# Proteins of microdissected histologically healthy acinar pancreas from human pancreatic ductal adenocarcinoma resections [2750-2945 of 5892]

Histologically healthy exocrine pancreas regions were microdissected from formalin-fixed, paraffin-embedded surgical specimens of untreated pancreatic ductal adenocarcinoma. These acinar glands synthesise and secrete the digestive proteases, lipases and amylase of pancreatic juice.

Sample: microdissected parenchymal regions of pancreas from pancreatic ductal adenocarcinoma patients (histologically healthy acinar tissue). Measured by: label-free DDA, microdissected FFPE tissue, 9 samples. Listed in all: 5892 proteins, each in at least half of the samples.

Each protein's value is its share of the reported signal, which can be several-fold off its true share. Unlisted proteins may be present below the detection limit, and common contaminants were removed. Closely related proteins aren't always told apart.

| Rank | Gene | Protein name | Abundance (ppm) | Found in |
| --- | --- | --- | --- | --- |
| 2750 | NAA50 | N-alpha-acetyltransferase 50 | 21 | 9/9 |
| 2751 | MMAB | Corrinoid adenosyltransferase MMAB | 21 | 9/9 |
| 2752 | MCEE | Methylmalonyl-CoA epimerase, mitochondrial | 21 | 9/9 |
| 2753 | LUC7L3 | Luc7-like protein 3 | 21 | 9/9 |
| 2754 | ARMC10 | Armadillo repeat-containing protein 10 | 21 | 9/9 |
| 2755 | RAB23 | Ras-related protein Rab-23 | 21 | 9/9 |
| 2756 | SIGMAR1 | Sigma non-opioid intracellular receptor 1 | 21 | 9/9 |
| 2757 | MROH1 | Maestro heat-like repeat-containing protein family member 1 | 21 | 9/9 |
| 2758 | GALNT1 | Polypeptide N-acetylgalactosaminyltransferase 1 | 21 | 9/9 |
| 2759 | PYCR3 | Pyrroline-5-carboxylate reductase 3 | 21 | 9/9 |
| 2760 | GOLGA4 | Golgin subfamily A member 4 | 21 | 9/9 |
| 2761 | AAAS | Aladin | 21 | 9/9 |
| 2762 | HDAC1 | Histone deacetylase 1 | 21 | 9/9 |
| 2763 | COPS8 | COP9 signalosome complex subunit 8 | 20 | 9/9 |
| 2764 | LSM3 | U6 snRNA-associated Sm-like protein LSm3 | 20 | 9/9 |
| 2765 | LAMB3 | Laminin subunit beta-3 | 20 | 9/9 |
| 2766 | CASP6 | Caspase-6 | 20 | 9/9 |
| 2767 | PLAA | Phospholipase A-2-activating protein | 20 | 9/9 |
| 2768 | UFM1 | Ubiquitin-fold modifier 1 | 20 | 9/9 |
| 2769 | ZC3H15 | Zinc finger CCCH domain-containing protein 15 | 20 | 9/9 |
| 2770 | HDHD2 | Haloacid dehalogenase-like hydrolase domain-containing protein 2 | 20 | 9/9 |
| 2771 | RNPS1 | RNA-binding protein with serine-rich domain 1 | 20 | 9/9 |
| 2772 | LACTB | Serine beta-lactamase-like protein LACTB, mitochondrial | 20 | 9/9 |
| 2773 | PRP4K | Serine/threonine-protein kinase PRP4 homolog | 20 | 9/9 |
| 2774 | FUT1 | Galactoside alpha-(1,2)-fucosyltransferase 1 | 20 | 9/9 |
| 2775 | STRN4 | Striatin-4 | 20 | 9/9 |
| 2776 | CLEC3B | Tetranectin | 20 | 9/9 |
| 2777 | ALDOB | Fructose-bisphosphate aldolase B | 20 | 9/9 |
| 2778 | PLTP | Phospholipid transfer protein | 20 | 9/9 |
| 2779 | ATP5ME | ATP synthase F(0) complex subunit e, mitochondrial | 20 | 9/9 |
| 2780 | NT5C | 5'(3')-deoxyribonucleotidase, cytosolic type | 20 | 9/9 |
| 2781 | DDX18 | ATP-dependent RNA helicase DDX18 | 20 | 9/9 |
| 2782 | CHCHD6 | MICOS complex subunit MIC25 | 20 | 9/9 |
| 2783 | COG6 | Conserved oligomeric Golgi complex subunit 6 | 20 | 9/9 |
| 2784 | COPG2 | Coatomer subunit gamma-2 | 20 | 9/9 |
| 2785 | FEN1 | Flap endonuclease 1 | 20 | 9/9 |
| 2786 | AP1G2 | AP-1 complex subunit gamma-like 2 | 20 | 9/9 |
| 2787 | GGH | Gamma-glutamyl hydrolase | 20 | 9/9 |
| 2788 | OSTF1 | Osteoclast-stimulating factor 1 | 20 | 9/9 |
| 2789 | MRPS31 | Small ribosomal subunit protein mS31 | 20 | 9/9 |
| 2790 | MT-CO3 | Cytochrome c oxidase subunit 3 | 20 | 9/9 |
| 2791 | NDUFB8 | NADH dehydrogenase [ubiquinone] 1 beta subcomplex subunit 8, mitochondrial | 20 | 9/9 |
| 2792 | MRPL12 | Large ribosomal subunit protein bL12m | 20 | 9/9 |
| 2793 | WBP11 | WW domain-binding protein 11 | 20 | 9/9 |
| 2794 | MYO1G | Unconventional myosin-Ig | 20 | 9/9 |
| 2795 | PSMD10 | 26S proteasome non-ATPase regulatory subunit 10 | 20 | 9/9 |
| 2796 | CCDC80 | Coiled-coil domain-containing protein 80 | 20 | 9/9 |
| 2797 | ERC1 | ELKS/Rab6-interacting/CAST family member 1 | 20 | 9/9 |
| 2798 | PFDN6 | Prefoldin subunit 6 | 20 | 9/9 |
| 2799 | TXNDC12 | Thioredoxin domain-containing protein 12 | 20 | 9/9 |
| 2800 | PARP14 | Protein mono-ADP-ribosyltransferase PARP14 | 20 | 9/9 |
| 2801 | ATP9A | Probable phospholipid-transporting ATPase IIA | 20 | 9/9 |
| 2802 | GOSR1 | Golgi SNAP receptor complex member 1 | 20 | 9/9 |
| 2803 | MGAT2 | Alpha-1,6-mannosyl-glycoprotein 2-beta-N-acetylglucosaminyltransferase | 20 | 9/9 |
| 2804 | THSD4 | Thrombospondin type-1 domain-containing protein 4 | 20 | 9/9 |
| 2805 | CCS | Copper chaperone for superoxide dismutase | 20 | 9/9 |
| 2806 | TCEA3 | Transcription elongation factor A protein 3 | 20 | 9/9 |
| 2807 | PRPF3 | U4/U6 small nuclear ribonucleoprotein Prp3 | 20 | 9/9 |
| 2808 | CRNKL1 | Crooked neck-like protein 1 | 20 | 9/9 |
| 2809 | MTREX | Exosome RNA helicase MTR4 | 20 | 9/9 |
| 2810 | ACSF2 | Medium-chain acyl-CoA ligase ACSF2, mitochondrial | 20 | 9/9 |
| 2811 | BRD4 | Bromodomain-containing protein 4 | 20 | 9/9 |
| 2812 | PTP4A2 | Protein tyrosine phosphatase type IVA 2 | 20 | 9/9 |
| 2813 | TRMT10C | tRNA methyltransferase 10 homolog C | 20 | 9/9 |
| 2814 | GHITM | Growth hormone-inducible transmembrane protein | 20 | 9/9 |
| 2815 | WDR13 | WD repeat-containing protein 13 | 20 | 9/9 |
| 2816 | CSTF2 | Cleavage stimulation factor subunit 2 | 20 | 9/9 |
| 2817 | WASH2P | WAS protein family homolog 2 | 20 | 9/9 |
| 2818 | LANCL2 | LanC-like protein 2 | 20 | 9/9 |
| 2819 | DNAJA1 | DnaJ homolog subfamily A member 1 | 20 | 9/9 |
| 2820 | PDS5A | Sister chromatid cohesion protein PDS5 homolog A | 20 | 9/9 |
| 2821 | PES1 | Pescadillo homolog | 20 | 9/9 |
| 2822 | NUDT9 | ADP-ribose pyrophosphatase, mitochondrial | 20 | 9/9 |
| 2823 | NIF3L1 | NIF3-like protein 1 | 20 | 9/9 |
| 2824 | GPX3 | Glutathione peroxidase 3 | 20 | 9/9 |
| 2825 | NFS1 | Cysteine desulfurase | 20 | 9/9 |
| 2826 | ANP32E | Acidic leucine-rich nuclear phosphoprotein 32 family member E | 20 | 9/9 |
| 2827 | GAR1 | H/ACA ribonucleoprotein complex subunit 1 | 19 | 9/9 |
| 2828 | CD81 | CD81 antigen | 19 | 9/9 |
| 2829 | FNTA | Protein farnesyltransferase/geranylgeranyltransferase type-1 subunit alpha | 19 | 9/9 |
| 2830 | ESRP1 | Epithelial splicing regulatory protein 1 | 19 | 9/9 |
| 2831 | SUPT6H | Transcription elongation factor SPT6 | 19 | 9/9 |
| 2832 | RAB2B | Ras-related protein Rab-2B | 19 | 9/9 |
| 2833 | PLBD2 | Putative phospholipase B-like 2 | 19 | 9/9 |
| 2834 | AMT | Aminomethyltransferase, mitochondrial | 19 | 9/9 |
| 2835 | VPS52 | Vacuolar protein sorting-associated protein 52 homolog | 19 | 9/9 |
| 2836 | DPP4 | Dipeptidyl peptidase 4 | 19 | 9/9 |
| 2837 | DMAP1 | DNA methyltransferase 1-associated protein 1 | 19 | 9/9 |
| 2838 | CACNA2D1 | Voltage-dependent calcium channel subunit alpha-2/delta-1 | 19 | 9/9 |
| 2839 | SNX18 | Sorting nexin-18 | 19 | 9/9 |
| 2840 | PALS2 | Protein PALS2 | 19 | 9/9 |
| 2841 | PRKAR2B | cAMP-dependent protein kinase type II-beta regulatory subunit | 19 | 9/9 |
| 2842 | CHGA | Chromogranin-A | 19 | 9/9 |
| 2843 | TC2N | Tandem C2 domains nuclear protein | 19 | 9/9 |
| 2844 | RAB5B | Ras-related protein Rab-5B | 19 | 9/9 |
| 2845 | EPB41 | Protein 4.1 | 19 | 9/9 |
| 2846 | FCSK | L-fucose kinase | 19 | 9/9 |
| 2847 | EPM2AIP1 | EPM2A-interacting protein 1 | 19 | 9/9 |
| 2848 | PDK3 | [Pyruvate dehydrogenase (acetyl-transferring)] kinase isozyme 3, mitochondrial | 19 | 9/9 |
| 2849 | ARMC1 | Armadillo repeat-containing protein 1 | 19 | 9/9 |
| 2850 | CLPP | ATP-dependent Clp protease proteolytic subunit, mitochondrial | 19 | 9/9 |
| 2851 | PLOD1 | Procollagen-lysine,2-oxoglutarate 5-dioxygenase 1 | 19 | 9/9 |
| 2852 | AAMDC | Mth938 domain-containing protein | 19 | 9/9 |
| 2853 | SLC30A7 | Zinc transporter 7 | 19 | 9/9 |
| 2854 | CEACAM5 | Cell adhesion molecule CEACAM5 | 19 | 9/9 |
| 2855 | CD163 | Scavenger receptor cysteine-rich type 1 protein M130 | 19 | 9/9 |
| 2856 | CRELD2 | Protein disulfide isomerase CRELD2 | 19 | 9/9 |
| 2857 | PTX3 | Pentraxin-related protein PTX3 | 19 | 9/9 |
| 2858 | LPCAT4 | Lysophospholipid acyltransferase LPCAT4 | 19 | 9/9 |
| 2859 | SF3B6 | Splicing factor 3B subunit 6 | 19 | 9/9 |
| 2860 | DOK2 | Docking protein 2 | 19 | 9/9 |
| 2861 | SEH1L | Nucleoporin SEH1 | 19 | 9/9 |
| 2862 | DHCR7 | 7-dehydrocholesterol reductase | 19 | 9/9 |
| 2863 | OSGEP | tRNA N6-adenosine threonylcarbamoyltransferase | 19 | 9/9 |
| 2864 | SIN3A | Paired amphipathic helix protein Sin3a | 19 | 9/9 |
| 2865 | MATN2 | Matrilin-2 | 19 | 9/9 |
| 2866 | PUS1 | Pseudouridylate synthase 1 homolog | 19 | 9/9 |
| 2867 | VTA1 | Vacuolar protein sorting-associated protein VTA1 homolog | 19 | 9/9 |
| 2868 | PIGK | GPI-anchor transamidase | 19 | 9/9 |
| 2869 | ENOPH1 | Enolase-phosphatase E1 | 19 | 9/9 |
| 2870 | STK39 | STE20/SPS1-related proline-alanine-rich protein kinase | 19 | 9/9 |
| 2871 | ZNF185 | Zinc finger protein 185 | 19 | 9/9 |
| 2872 | GLIPR2 | Golgi-associated plant pathogenesis-related protein 1 | 19 | 9/9 |
| 2873 | MINK1 | Misshapen-like kinase 1 | 19 | 9/9 |
| 2874 | S100A16 | Protein S100-A16 | 19 | 9/9 |
| 2875 | RTCA | RNA 3'-terminal phosphate cyclase | 19 | 9/9 |
| 2876 | DPYD | Dihydropyrimidine dehydrogenase [NADP(+)] | 19 | 9/9 |
| 2877 | RALGAPA2 | Ral GTPase-activating protein subunit alpha-2 | 19 | 9/9 |
| 2878 | RPA2 | Replication protein A 32 kDa subunit | 19 | 9/9 |
| 2879 | WNK2 | Serine/threonine-protein kinase WNK2 | 19 | 9/9 |
| 2880 | GSDMB | Gasdermin-B | 19 | 9/9 |
| 2881 | CTPS2 | CTP synthase 2 | 19 | 9/9 |
| 2882 | SLC27A1 | Long-chain fatty acid transport protein 1 | 19 | 9/9 |
| 2883 | PLBD1 | Phospholipase B-like 1 | 18 | 9/9 |
| 2884 | SGCD | Delta-sarcoglycan | 18 | 9/9 |
| 2885 | SERPINB8 | Serpin B8 | 18 | 9/9 |
| 2886 | NCK2 | Cytoplasmic protein NCK2 | 18 | 9/9 |
| 2887 | RBM10 | RNA-binding protein 10 | 18 | 9/9 |
| 2888 | CBX5 | Chromobox protein homolog 5 | 18 | 9/9 |
| 2889 | TAP1 | Antigen peptide transporter 1 | 18 | 9/9 |
| 2890 | SH3BP1 | SH3 domain-binding protein 1 | 18 | 9/9 |
| 2891 | MAPK13 | Mitogen-activated protein kinase 13 | 18 | 9/9 |
| 2892 | VPS33A | Vacuolar protein sorting-associated protein 33A | 18 | 9/9 |
| 2893 | ASMTL | Probable bifunctional dTTP/UTP pyrophosphatase/methyltransferase protein | 18 | 9/9 |
| 2894 | CTSS | Cathepsin S | 18 | 9/9 |
| 2895 | MAVS | Mitochondrial antiviral-signaling protein | 18 | 9/9 |
| 2896 | CPOX | Oxygen-dependent coproporphyrinogen-III oxidase, mitochondrial | 18 | 9/9 |
| 2897 | TLE3 | Transducin-like enhancer protein 3 | 18 | 9/9 |
| 2898 | SLC43A1 | Large neutral amino acids transporter small subunit 3 | 18 | 9/9 |
| 2899 | MRM3 | rRNA methyltransferase 3, mitochondrial | 18 | 9/9 |
| 2900 | MRC1 | Macrophage mannose receptor 1 | 18 | 9/9 |
| 2901 | DUOX2 | Dual oxidase 2 | 18 | 9/9 |
| 2902 | RAB4B | Ras-related protein Rab-4B | 18 | 9/9 |
| 2903 | RHEB | GTP-binding protein Rheb | 18 | 9/9 |
| 2904 | MBNL1 | Muscleblind-like protein 1 | 18 | 9/9 |
| 2905 | VPS26B | Vacuolar protein sorting-associated protein 26B | 18 | 9/9 |
| 2906 | PLXNA2 | Plexin-A2 | 18 | 9/9 |
| 2907 | KGD4 | Alpha-ketoglutarate dehydrogenase component 4 | 18 | 9/9 |
| 2908 | FAM91A1 | Protein FAM91A1 | 18 | 9/9 |
| 2909 | NUDCD2 | NudC domain-containing protein 2 | 18 | 9/9 |
| 2910 | RP2 | Protein XRP2 | 18 | 9/9 |
| 2911 | COG3 | Conserved oligomeric Golgi complex subunit 3 | 18 | 9/9 |
| 2912 | PLD1 | Phospholipase D1 | 18 | 9/9 |
| 2913 | PLOD3 | Multifunctional procollagen lysine hydroxylase and glycosyltransferase LH3 | 18 | 9/9 |
| 2914 | SYAP1 | Synapse-associated protein 1 | 18 | 9/9 |
| 2915 | GCDH | Glutaryl-CoA dehydrogenase, mitochondrial | 18 | 9/9 |
| 2916 | GMPR2 | GMP reductase 2 | 18 | 9/9 |
| 2917 | NCBP1 | Nuclear cap-binding protein subunit 1 | 18 | 9/9 |
| 2918 | ATP1A2 | Sodium/potassium-transporting ATPase subunit alpha-2 | 18 | 9/9 |
| 2919 | PGK2 | Phosphoglycerate kinase 2 | 18 | 9/9 |
| 2920 | ACAT2 | Acetyl-CoA acetyltransferase, cytosolic | 18 | 9/9 |
| 2921 | NHSL3 | NHS-like protein 3 | 18 | 9/9 |
| 2922 | ALDH1A3 | Retinaldehyde dehydrogenase 3 | 18 | 9/9 |
| 2923 | TMEM263 | Transmembrane protein 263 | 18 | 9/9 |
| 2924 | CARMIL1 | F-actin-uncapping protein LRRC16A | 18 | 9/9 |
| 2925 | F12 | Coagulation factor XII | 18 | 9/9 |
| 2926 | HLA-DPA1 | HLA class II histocompatibility antigen, DP alpha 1 chain | 18 | 9/9 |
| 2927 | PHF6 | PHD finger protein 6 | 18 | 9/9 |
| 2928 | TRIP6 | Thyroid receptor-interacting protein 6 | 18 | 9/9 |
| 2929 | PPP6C | Serine/threonine-protein phosphatase 6 catalytic subunit | 18 | 9/9 |
| 2930 | ADH1C | Alcohol dehydrogenase 1C | 18 | 9/9 |
| 2931 | SON | Protein SON | 18 | 9/9 |
| 2932 | OCIAD2 | OCIA domain-containing protein 2 | 18 | 9/9 |
| 2933 | CBR4 | 3-oxoacyl-[acyl-carrier-protein] reductase | 18 | 9/9 |
| 2934 | REEP3 | Receptor expression-enhancing protein 3 | 18 | 9/9 |
| 2935 | BNIP1 | Vesicle transport protein SEC20 | 18 | 9/9 |
| 2936 | CCDC50 | Coiled-coil domain-containing protein 50 | 18 | 9/9 |
| 2937 | SPATS2L | SPATS2-like protein | 18 | 9/9 |
| 2938 | LGALS7 | Galectin-7 | 18 | 9/9 |
| 2939 | DPP9 | Dipeptidyl peptidase 9 | 18 | 9/9 |
| 2940 | CSTF3 | Cleavage stimulation factor subunit 3 | 18 | 9/9 |
| 2941 | RNF123 | E3 ubiquitin-protein ligase RNF123 | 18 | 8/9 |
| 2942 | GABARAPL2 | Gamma-aminobutyric acid receptor-associated protein-like 2 | 18 | 9/9 |
| 2943 | TUBB4A | Tubulin beta-4A chain | 18 | 9/9 |
| 2944 | NOLC1 | Nucleolar and coiled-body phosphoprotein 1 | 18 | 9/9 |
| 2945 | SPTB | Spectrin beta chain, erythrocytic | 18 | 9/9 |